== Mus musculus NID-2, Nidogen-2 [Q8CFA3] ==

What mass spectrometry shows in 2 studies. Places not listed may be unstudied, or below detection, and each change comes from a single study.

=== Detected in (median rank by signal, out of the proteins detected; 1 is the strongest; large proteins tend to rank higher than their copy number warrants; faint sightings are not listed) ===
- somites  rank 560 of 7500 (1 study)
- anterior presomitic mesoderm  rank 650 of 7500 (1 study)
- posterior presomitic mesoderm  rank 740 of 7400 (1 study)
- embryo  rank 960 of 5700 (1 study)
- head  rank 1100 of 5800 (1 study)